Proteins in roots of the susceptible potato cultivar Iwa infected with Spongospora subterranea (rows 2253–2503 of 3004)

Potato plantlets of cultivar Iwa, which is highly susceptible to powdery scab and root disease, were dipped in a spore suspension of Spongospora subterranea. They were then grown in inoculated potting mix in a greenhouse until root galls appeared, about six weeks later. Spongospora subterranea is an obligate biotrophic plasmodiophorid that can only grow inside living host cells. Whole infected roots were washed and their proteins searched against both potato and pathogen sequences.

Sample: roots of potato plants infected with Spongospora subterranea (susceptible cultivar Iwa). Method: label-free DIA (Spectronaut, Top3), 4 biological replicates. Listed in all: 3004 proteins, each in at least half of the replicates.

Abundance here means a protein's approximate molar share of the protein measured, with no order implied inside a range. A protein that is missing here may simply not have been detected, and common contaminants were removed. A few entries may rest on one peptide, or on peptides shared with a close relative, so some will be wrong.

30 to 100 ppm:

| id | description | matched species |
| --- | --- | --- |
| A0A0H5QJF8 | Glucose/Sorbosone dehydrogenase domain-containing protein | Spongospora subterranea |
| A0A0H5QSM4 | GH16 domain-containing protein | Spongospora subterranea |
| A0A0H5QV51 | Glutamate dehydrogenase | Spongospora subterranea |
| A0A0H5R3V8 | Large ribosomal subunit protein eL24-related N-terminal domain-containing protein | Spongospora subterranea |
| A0A0H5R448 | Uncharacterized protein | Spongospora subterranea |
| A0A0H5R4T7 | Proteasome subunit beta | Spongospora subterranea |
| A0A0H5R4Y8 | 60S acidic ribosomal protein P0 | Spongospora subterranea |
| A0A0H5R5D3 | Peptidase M20 dimerisation domain-containing protein | Spongospora subterranea |
| A0A0H5R7P0 | glucose-6-phosphate 1-epimerase | Spongospora subterranea |
| A0A0H5RC42 | phosphoglycerate mutase (2,3-diphosphoglycerate-independent) | Spongospora subterranea |
| A0A0H5RJ90 | Uncharacterized protein | Spongospora subterranea |
| A0A0H5RJS9 | Proteasome subunit beta | Spongospora subterranea |
| accD | Acetyl-coenzyme A carboxylase carboxyl transferase subunit beta, chloroplastic | Solanum tuberosum |
| AGPS1 | Glucose-1-phosphate adenylyltransferase large subunit 1 | Solanum tuberosum |
| CDPK2 | Calcium-dependent protein kinase CDPK1 | Solanum tuberosum |
| K9MBK6 | Glucan endo-1,3-beta-D-glucosidase | Solanum tuberosum |
| LOC102577566 | Superoxide dismutase | Solanum tuberosum |
| LOC102577576 | Asparagine synthetase [glutamine-hydrolyzing] | Solanum tuberosum |
| LOC102577858 | Protein transport SEC13 | Solanum tuberosum |
| LOC102578221 | Polygalacturonase | Solanum tuberosum |
| LOC102578436 | Protein-synthesizing GTPase | Solanum tuberosum |
| LOC102578609 | Methyl binding domain protein MBD109 | Solanum tuberosum |
| LOC102578620 | ATP binding protein | Solanum tuberosum |
| LOC102578718 | Cysteine protease | Solanum tuberosum |
| LOC102578894 | Asparagine--tRNA ligase | Solanum tuberosum |
| LOC102579002 | Sorting nexin-4 | Solanum tuberosum |
| LOC102579182 | Trehalase | Solanum tuberosum |
| LOC102579226 | BRO1 domain-containing protein | Solanum tuberosum |
| LOC102579535 | Glycosyltransferase | Solanum tuberosum |
| LOC102579678 | MICOS complex subunit Mic10 | Solanum tuberosum |
| LOC102579915 | Hexose transporter | Solanum tuberosum |
| LOC102580192 | Splicing factor 3a | Solanum tuberosum |
| LOC102580274 | Isocitrate lyase and phosphorylmutase | Solanum tuberosum |
| LOC102580332 | Phragmoplastin | Solanum tuberosum |
| LOC102580350 | Pepper esterase | Solanum tuberosum |
| LOC102580406 | Ankyrin-repeat protein HBP1 | Solanum tuberosum |
| LOC102580452 | Uncharacterized protein | Solanum tuberosum |
| LOC102580540 | Dnajc14 protein | Solanum tuberosum |
| LOC102580546 | Serine protease | Solanum tuberosum |
| LOC102580609 | Uncharacterized protein | Solanum tuberosum |
| LOC102581397 | Carbamoyl-phosphate synthase (glutamine-hydrolyzing) | Solanum tuberosum |
| LOC102581420 | Pre-mRNA branch site protein p14 | Solanum tuberosum |
| LOC102581460 | Ubiquitin-protein ligase | Solanum tuberosum |
| LOC102581548 | Coatomer subunit epsilon | Solanum tuberosum |
| LOC102581557 | Glucan endo-1,3-beta-D-glucosidase | Solanum tuberosum |
| LOC102581679 | Interferon-induced GTP-binding protein mx | Solanum tuberosum |
| LOC102581731 | Xyloglucan endotransglucosylase/hydrolase | Solanum tuberosum |
| LOC102581785 | Sarcosine oxidase | Solanum tuberosum |
| LOC102581970 | Isocitrate lyase | Solanum tuberosum |
| LOC102581988 | Acyltransferase | Solanum tuberosum |
| LOC102582029 | Glycylpeptide N-tetradecanoyltransferase | Solanum tuberosum |
| LOC102582160 | NADH dehydrogenase | Solanum tuberosum |
| LOC102582184 | IWS1 C-terminus family protein | Solanum tuberosum |
| LOC102582541 | DUF642 domain-containing protein | Solanum tuberosum |
| LOC102582659 | SAP domain containing protein | Solanum tuberosum |
| LOC102583032 | Coatomer subunit zeta | Solanum tuberosum |
| LOC102583426 | ATP-dependent Clp protease proteolytic subunit | Solanum tuberosum |
| LOC102583642 | Vesicle-associated membrane protein | Solanum tuberosum |
| LOC102583865 | Ubiquitin-like modifier-activating enzyme 5 | Solanum tuberosum |
| LOC102583890 | DNA double-strand break repair rad50 ATPase | Solanum tuberosum |
| LOC102584275 | Uncharacterized protein | Solanum tuberosum |
| LOC102584887 | Beta-amylase | Solanum tuberosum |
| LOC102584935 | CCT-alpha | Solanum tuberosum |
| LOC102585028 | Pentatricopeptide repeat-containing protein | Solanum tuberosum |
| LOC102585161 | Calcium-dependent protein kinase 4 | Solanum tuberosum |
| LOC102585448 | MAR-binding protein | Solanum tuberosum |
| LOC102585638 | 1-O-acylglucose:anthocyanin-O-acyltransferase | Solanum tuberosum |
| LOC102585761 | Importin-alpha re-exporter | Solanum tuberosum |
| LOC102586113 | PRP8 protein | Solanum tuberosum |
| LOC102586499 | Thioredoxin-like U5 small ribonucleoprotein particle protein | Solanum tuberosum |
| LOC102587155 | Proline-rich protein 1 | Solanum tuberosum |
| LOC102587684 | Structural constituent of ribosome | Solanum tuberosum |
| LOC102587871 | Alpha-L-fucosidase 2 | Solanum tuberosum |
| LOC102587973 | Dnajc14 protein | Solanum tuberosum |
| LOC102588135 | Eukaryotic translation initiation factor 3 subunit D | Solanum tuberosum |
| LOC102588169 | Pectinesterase | Solanum tuberosum |
| LOC102588228 | Mitotic checkpoint protein bub3 | Solanum tuberosum |
| LOC102588901 | Ubiquitin-conjugating enzyme family protein | Solanum tuberosum |
| LOC102589172 | Histidinol-phosphatase | Solanum tuberosum |
| LOC102589524 | Malic enzyme | Solanum tuberosum |
| LOC102589786 | Chorismate mutase | Solanum tuberosum |
| LOC102589962 | Beta-galactosidase | Solanum tuberosum |
| LOC102590216 | Aminoacylase | Solanum tuberosum |
| LOC102590649 | UDP-glucosyltransferase | Solanum tuberosum |
| LOC102590670 | NOL1/NOP2/sun family protein | Solanum tuberosum |
| LOC102590993 | Ribosomal protein S9 | Solanum tuberosum |
| LOC102591116 | DnaJ | Solanum tuberosum |
| LOC102591245 | Argonaute protein group | Solanum tuberosum |
| LOC102591285 | 4-hydroxy-3-methylbut-2-en-1-yl diphosphate synthase (ferredoxin), chloroplastic | Solanum tuberosum |
| LOC102591615 | Glutaredoxin-C4 | Solanum tuberosum |
| LOC102591694 | Coatomer subunit zeta | Solanum tuberosum |
| LOC102591888 | Short chain alcohol dehydrogenase | Solanum tuberosum |
| LOC102591907 | Phospholipase D | Solanum tuberosum |
| LOC102592348 | RNA helicase | Solanum tuberosum |
| LOC102592590 | Patellin-4 | Solanum tuberosum |
| LOC102592689 | Novel plant snare | Solanum tuberosum |
| LOC102593291 | Acidic ribosomal protein P3 | Solanum tuberosum |
| LOC102593580 | WD-40 repeat-containing protein MSI1 | Solanum tuberosum |
| LOC102593762 | WD40 repeat nucleoporin similar to SEH1 | Solanum tuberosum |
| LOC102593792 | Protein farnesyltransferase/geranylgeranyltransferase type-1 subunit alpha | Solanum tuberosum |
| LOC102593918 | Electron transfer flavoprotein subunit beta | Solanum tuberosum |
| LOC102594060 | CASP-like protein | Solanum tuberosum |
| LOC102594150 | PWWP domain-containing protein | Solanum tuberosum |
| LOC102594334 | Methionine aminopeptidase 2 | Solanum tuberosum |
| LOC102594547 | Ferredoxin | Solanum tuberosum |
| LOC102594760 | Translation initiation factor | Solanum tuberosum |
| LOC102594869 | Carboxypeptidase | Solanum tuberosum |
| LOC102595197 | Tyrosine--tRNA ligase | Solanum tuberosum |
| LOC102595228 | Importin beta-1 | Solanum tuberosum |
| LOC102595507 | Short-chain dehydrogenase | Solanum tuberosum |
| LOC102595577 | Na(+)/H(+) antiporter | Solanum tuberosum |
| LOC102595659 | Citrate synthase | Solanum tuberosum |
| LOC102595884 | Tropinone reductase | Solanum tuberosum |
| LOC102596316 | TSJT1 | Solanum tuberosum |
| LOC102596553 | Osmotin | Solanum tuberosum |
| LOC102596849 | NTGP1 | Solanum tuberosum |
| LOC102597174 | Glutamine amidotransferase | Solanum tuberosum |
| LOC102597224 | Polygalacturonase | Solanum tuberosum |
| LOC102597613 | 3-hydroxy-3-methylglutaryl coenzyme A synthase | Solanum tuberosum |
| LOC102597683 | Cell division cycle protein 48 homolog | Solanum tuberosum |
| LOC102597763 | Zeamatin | Solanum tuberosum |
| LOC102598041 | NAD(P)H dehydrogenase (quinone) | Solanum tuberosum |
| LOC102598099 | Patatin | Solanum tuberosum |
| LOC102598437 | Geranyl geranyl pyrophosphate synthase | Solanum tuberosum |
| LOC102598589 | WD-40 repeat protein family | Solanum tuberosum |
| LOC102598600 | Serine/threonine-protein phosphatase | Solanum tuberosum |
| LOC102598658 | Protein disulfide-isomerase | Solanum tuberosum |
| LOC102598817 | Inositol-3-phosphate synthase | Solanum tuberosum |
| LOC102599260 | AT-hook motif nuclear-localized protein | Solanum tuberosum |
| LOC102599407 | Carbon-nitrogen hydrolase family protein | Solanum tuberosum |
| LOC102599486 | Serine/arginine-rich protein | Solanum tuberosum |
| LOC102599620 | Phytanoyl-CoA dioxygenase domain containing | Solanum tuberosum |
| LOC102599664 | IAA-amino acid hydrolase | Solanum tuberosum |
| LOC102599764 | Heterogeneous nuclear ribonucleoprotein | Solanum tuberosum |
| LOC102600008 | Molecular chaperone Hsp90-1 | Solanum tuberosum |
| LOC102600228 | Fruit protein PKIWI502 | Solanum tuberosum |
| LOC102600261 | Spliceosomal protein | Solanum tuberosum |
| LOC102600277 | AT-hook motif nuclear-localized protein | Solanum tuberosum |
| LOC102600413 | Amine oxidase | Solanum tuberosum |
| LOC102600710 | Pre-mRNA-splicing factor | Solanum tuberosum |
| LOC102600899 | Ribonucloprotein | Solanum tuberosum |
| LOC102600909 | Glucose-1-phosphate adenylyltransferase | Solanum tuberosum |
| LOC102601048 | Ribose-phosphate pyrophosphokinase 4 | Solanum tuberosum |
| LOC102601272 | 15kDa selenoprotein | Solanum tuberosum |
| LOC102601451 | 4-(cytidine-5'-diphospho)-2-C-methyl-D-erythritol kinase | Solanum tuberosum |
| LOC102601645 | Glutamyl-tRNA synthetase | Solanum tuberosum |
| LOC102601795 | Dirigent protein | Solanum tuberosum |
| LOC102601808 | Glycosyltransferase | Solanum tuberosum |
| LOC102601874 | 3-hydroxy-3-methylglutaryl coenzyme A synthase | Solanum tuberosum |
| LOC102602004 | Protein PPLZ12 | Solanum tuberosum |
| LOC102602039 | Epoxide hydrolase | Solanum tuberosum |
| LOC102602821 | Mannose-6-phosphate isomerase | Solanum tuberosum |
| LOC102602835 | Protein P21 | Solanum tuberosum |
| LOC102602993 | AICAR transformylase | Solanum tuberosum |
| LOC102604045 | Imidazole glycerol phosphate synthase hisHF | Solanum tuberosum |
| LOC102604367 | ATP-dependent Clp protease proteolytic subunit | Solanum tuberosum |
| LOC102604725 | Iaa-amino acid hydrolase 5 | Solanum tuberosum |
| LOC102604819 | 50S ribosomal protein L15 | Solanum tuberosum |
| LOC102604895 | Heterogeneous nuclear ribonucleoprotein A2/B1 | Solanum tuberosum |
| LOC102605051 | Importin subunit alpha | Solanum tuberosum |
| LOC102605058 | ALF domain class transcription factor | Solanum tuberosum |
| LOC102605241 | NRC1 | Solanum tuberosum |
| LOC102605719 | Serine endopeptidase degp2 | Solanum tuberosum |
| LOC102605977 | Eukaryotic translation initiation factor 2 beta subunit | Solanum tuberosum |
| LOC102606100 | Eukaryotic translation initiation factor 3 subunit E | Solanum tuberosum |
| LOC102606183 | Eukaryotic translation initiation factor 3 subunit G | Solanum tuberosum |
| LOC102606197 | Acidic leucine-rich nuclear phosphoprotein 32-related protein | Solanum tuberosum |
| LOC102606373 | (+)-neomenthol dehydrogenase | Solanum tuberosum |
| LOC107059168 | Tau class glutathione transferase GSTU50 | Solanum tuberosum |
| M0ZI01 | Glycosyltransferase | Solanum tuberosum |
| M0ZMC5 | Ammonium transporter | Solanum tuberosum |
| M0ZMG1 | 4-coumarate--CoA ligase | Solanum tuberosum |
| M0ZP32 | Serine/threonine-protein phosphatase | Solanum tuberosum |
| M0ZPC7 | DnaJ | Solanum tuberosum |
| M0ZPV1 | LeTIR | Solanum tuberosum |
| M0ZPV8 | 40S ribosomal protein S21 | Solanum tuberosum |
| M0ZQF4 | ATP-binding cassette transporter | Solanum tuberosum |
| M0ZRB1 | Serine/threonine-protein phosphatase 2A 55 kDa regulatory subunit B | Solanum tuberosum |
| M0ZSN9 | Xaa-pro dipeptidase | Solanum tuberosum |
| M0ZTW3 | Leucoanthocyanidin dioxygenase | Solanum tuberosum |
| M0ZU14 | Glutamyl-tRNA(Gln) amidotransferase subunit A | Solanum tuberosum |
| M0ZUB7 | Temperature-induced lipocalin' | Solanum tuberosum |
| M0ZVA9 | Oxidoreductase, 2OG-Fe(II) oxygenase family protein | Solanum tuberosum |
| M0ZVF7 | Phytoene dehydrogenase | Solanum tuberosum |
| M0ZVV7 | Phospholipase D | Solanum tuberosum |
| M0ZWA2 | Oxidoreductase | Solanum tuberosum |
| M0ZXZ5 | Subtilisin inhibitor 1 | Solanum tuberosum |
| M1A1V3 | UDP-glucose 4-epimerase | Solanum tuberosum |
| M1A4U8 | Tetratricoredoxin | Solanum tuberosum |
| M1A959 | Aldehyde oxidase | Solanum tuberosum |
| M1A987 | Subtilase | Solanum tuberosum |
| M1AA86 | Polynucleotide kinase-3'-phosphatase | Solanum tuberosum |
| M1ABG9 | Nuclear acid binding protein | Solanum tuberosum |
| M1AGK5 | Endochitinase (Chitinase) | Solanum tuberosum |
| M1AHA2 | Small GTP-binding protein | Solanum tuberosum |
| M1AJ01 | Polyadenylate-binding protein | Solanum tuberosum |
| M1ALN3 | Calcium-dependent protein kinase | Solanum tuberosum |
| M1AM13 | Peroxidase | Solanum tuberosum |
| M1AP83 | Peroxidase | Solanum tuberosum |
| M1AQG0 | Chaperonin containing t-complex protein 1, epsilon subunit, tcpe | Solanum tuberosum |
| M1AQN6 | Secretory carrier-associated membrane protein | Solanum tuberosum |
| M1AT77 | Beta-glucosidase | Solanum tuberosum |
| M1AY92 | Microtubule-associated protein futsch | Solanum tuberosum |
| M1AYT0 | Glutathione transferase | Solanum tuberosum |
| M1B065 | Pleiotropic drug resistance protein 1 | Solanum tuberosum |
| M1B080 | Serine/threonine-protein phosphatase | Solanum tuberosum |
| M1B7T4 | Bis(5'-adenosyl)-triphosphatase | Solanum tuberosum |
| M1B7U8 | Diacylglycerol kinase (ATP) | Solanum tuberosum |
| M1BAD8 | Phytochrome A | Solanum tuberosum |
| M1BBI1 | Endo-1,3-1,4-beta-d-glucanase | Solanum tuberosum |
| M1BD30 | Pyridoxal phosphate homeostasis protein | Solanum tuberosum |
| M1BH63 | Acetylornithine deacetylase | Solanum tuberosum |
| M1BJK3 | Glutaredoxin | Solanum tuberosum |
| M1BK19 | Leucine-rich repeat family protein / protein kinase family protein | Solanum tuberosum |
| M1BKJ2 | Diacylglycerol kinase variant A | Solanum tuberosum |
| M1BQZ1 | Peroxisomal acetoacetyl-coenzyme A thiolase | Solanum tuberosum |
| M1BSG7 | Ras-GTPase-activating protein-binding protein | Solanum tuberosum |
| M1BVP8 | Myosin XI | Solanum tuberosum |
| M1BVX1 | Protein-methionine-S-oxide reductase | Solanum tuberosum |
| M1BW89 | Reticuline oxidase | Solanum tuberosum |
| M1BWR0 | Glu-tRNA(Gln) amidotransferase subunit A | Solanum tuberosum |
| M1C1H0 | Usp domain-containing protein | Solanum tuberosum |
| M1C2L9 | RNA-binding protein AKIP1 | Solanum tuberosum |
| M1C3W1 | Inactive purple acid phosphatase 27 | Solanum tuberosum |
| M1C5R2 | Far upstream element-binding protein | Solanum tuberosum |
| M1C906 | Gamma aminobutyrate transaminase isoform2 | Solanum tuberosum |
| M1C990 | Ripening regulated protein | Solanum tuberosum |
| M1CCW2 | Cytochrome P450 CYP74C4 | Solanum tuberosum |
| M1CFU2 | Phospholipase C | Solanum tuberosum |
| M1CIZ2 | Major pollen allergen Ory s 1 | Solanum tuberosum |
| M1CJ48 | Malonyltransferase | Solanum tuberosum |
| M1CL13 | Ferritin | Solanum tuberosum |
| M1CLU3 | Glycosyltransferase | Solanum tuberosum |
| M1CQH0 | Tropinone reductase I | Solanum tuberosum |
| M1CT77 | Reticulon-like protein | Solanum tuberosum |
| M1CU28 | Tocopherol cyclase | Solanum tuberosum |
| M1CV39 | Estradiol 17 beta-dehydrogenase | Solanum tuberosum |
| M1CXE9 | Ornithine aminotransferase | Solanum tuberosum |
| M1CYU9 | Major latex | Solanum tuberosum |
| M1CZF6 | Peroxidase | Solanum tuberosum |
| M1D092 | ALG2-interacting protein X | Solanum tuberosum |
| M1D1U1 | Dicyanin | Solanum tuberosum |
| M1DDS4 | CXE carboxylesterase | Solanum tuberosum |
| M1DDV7 | Putrescine N-methyltransferase | Solanum tuberosum |
| M1DLU0 | Glutathione S-transferase 1 | Solanum tuberosum |
| M1DQG6 | Basic 7S globulin 2 small subunit | Solanum tuberosum |
| P15478 | Patatin-T5 | Solanum tuberosum |
| pom30 | Pom30 protein | Solanum tuberosum |
| StPat14K07.03 | Patatin-01 | Solanum tuberosum |
| ureG | Urease accessory protein G | Solanum tuberosum |
| WAXY | Granule-bound starch synthase 1, chloroplastic/amyloplastic | Solanum tuberosum |